Title: Oryza sativa PDX12, Probable pyridoxal 5'-phosphate synthase subunit PDX1.2

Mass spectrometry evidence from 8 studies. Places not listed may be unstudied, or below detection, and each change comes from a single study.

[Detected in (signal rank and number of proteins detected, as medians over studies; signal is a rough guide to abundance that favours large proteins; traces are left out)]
* leaf; rank 220 of 6200 (7 studies, 78 to 3900)
* leaf (Oryza sativa with Magnaporthe oryzae); rank 420 of 2300 (1 study)
* leaf (Oryza sativa with Schizotetranychus oryzae); rank 220 of 510 (1 study)
* seedling; rank 2200 of 4200 (1 study)
* seed; rank 2800 of 6000 (1 study)